Saccharomyces cerevisiae RGR1 (Mediator of RNA polymerase II transcription subunit 14) [P19263]

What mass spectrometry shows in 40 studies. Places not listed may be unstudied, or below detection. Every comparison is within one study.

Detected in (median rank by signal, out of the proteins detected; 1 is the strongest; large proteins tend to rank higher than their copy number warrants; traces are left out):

- cultured cells [no. 1900 of 3800 (34 studies, middle half 1500 to 2400)]

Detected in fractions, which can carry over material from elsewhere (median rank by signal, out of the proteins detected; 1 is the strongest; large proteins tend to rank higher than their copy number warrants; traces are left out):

- cultured cells, chromatin [no. 900 of 4600 (1 study)]
- cultured cells, carbonate-washed membranes [no. 800 of 2900 (1 study)]
- cultured cells, nucleus [no. 910 of 3400 (1 study)]

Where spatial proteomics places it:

- nucleus [yeast cells]

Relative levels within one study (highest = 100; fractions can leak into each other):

- fractions of cultured cells: carbonate-washed membranes 100, ER membranes, Rtn1 immunoisolation 85, crude membranes 73, whole 44

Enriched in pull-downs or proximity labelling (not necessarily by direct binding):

- GFP-Psf2 pull-down vs untagged control, S phase — anti-GFP pull-downs from Saccharomyces cerevisiae cells — 2x (n=3)
- His-Hsc82 pull-down vs untagged strain pull-down — cobalt-affinity pull-downs from UV-irradiated Saccharomyces cerevisiae W303 cells — quantified only in His-Hsc82 WT (n=3)

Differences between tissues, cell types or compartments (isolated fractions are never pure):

- Elo3-isolated ER membranes vs whole cell lysate — Saccharomyces cerevisiae cells expressing Elo3 bait grown in SCD complete medium — 3x higher (n=3)
- Rtn1-isolated ER membranes vs whole cell lysate — Saccharomyces cerevisiae cells expressing Rtn1 bait grown in SCD complete medium — 2.8x higher (n=3)

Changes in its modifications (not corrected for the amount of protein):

- T1036 phosphorylation (P19263): 8 days of starvation vs exponential growth, both untreated — Saccharomyces cerevisiae cells grown in SD medium — quantified only in day 8 untreated (n=3)
- T57 phosphorylation (P19263): nitrogen starvation vs exponential growth, wild type — Saccharomyces cerevisiae wild-type cells grown in synthetic dextrose complete medium — 2x lower (n=6)